SAR1, Small COPII coat GTPase SAR1 in Saccharomyces cerevisiae

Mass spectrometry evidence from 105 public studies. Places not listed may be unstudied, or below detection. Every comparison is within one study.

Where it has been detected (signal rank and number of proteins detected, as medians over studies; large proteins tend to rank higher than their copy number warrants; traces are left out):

colonies: no. 210 of 2500 (1 study)
cultured cells: no. 360 of 2800 (92 studies, middle half 280 to 500)
meiotic cells: no. 350 of 2600 (1 study)

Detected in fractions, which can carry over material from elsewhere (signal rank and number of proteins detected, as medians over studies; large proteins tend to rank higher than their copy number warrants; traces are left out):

cultured cells, nucleus: no. 45 of 3300 (1 study)
cultured cells, 24,000 g pellet: no. 180 of 3400 (1 study)
cultured cells, 12,000 g pellet: no. 200 of 3600 (1 study)
cultured cells, 6,000 g pellet: no. 270 of 4000 (1 study)
cultured cells, insoluble fraction: no. 260 of 3000 (2 studies, 220 to 310)
cultured cells, 78,000 g pellet: no. 280 of 2800 (1 study)
cultured cells, mitochondria: no. 330 of 3000 (3 studies, 220 to 330)
cultured cells, 3,000 g pellet: no. 420 of 3900 (1 study)
cultured cells, 1,000 g pellet: no. 430 of 3900 (1 study)
cultured cells, cytosol: no. 400 of 2600 (1 study)
cultured cells, soluble fraction: no. 390 of 2200 (4 studies, 300 to 560)
cultured cells, vacuoles: no. 480 of 1600 (2 studies, 350 to 610)
cultured cells, vacuolar membrane: no. 610 of 2600 (1 study)
cultured cells, chromatin: no. 1100 of 4300 (2 studies, 1100 to 1200)

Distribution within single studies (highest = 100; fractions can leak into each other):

fractions of cultured cells: ER membranes, Rtn1 immunoisolation 100, carbonate-washed membranes 69, crude membranes 48, whole 41
fractions of cultured cells: 24,000 g pellet 100, 12,000 g pellet 86, 6,000 g pellet 75, 3,000 g pellet 59, down to cytosol 41

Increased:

whole-cell homogenate of Saccharomyces cerevisiae (strain SSY122) cells grown in SCD medium; 2 ug/ml tunicamycin (3 h) vs untreated: 1.5-fold (n=3)

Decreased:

clarified lysate of Saccharomyces cerevisiae BY4742 cells from log-phase culture; desiccated and rehydrated soluble fraction vs total lysate: 1.8-fold (n=3)

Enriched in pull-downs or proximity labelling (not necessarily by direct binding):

cobalt-affinity pull-downs from UV-irradiated Saccharomyces cerevisiae W303 cells; His-Hsc82 pull-down vs untagged strain pull-down: 2.4-fold (n=3)

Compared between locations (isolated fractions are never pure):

high-speed sedimentation fractions of cross-linked lysate of Saccharomyces cerevisiae cells expressing Myc-tagged Tpk3; pellet vs supernatant fraction, unstressed: 2.6-fold lower (n=3)

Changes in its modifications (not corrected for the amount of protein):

S157 phosphorylation (P20606): Saccharomyces cerevisiae BY4741 cells; starvation vs exponential growth: 2-fold lower (n=2)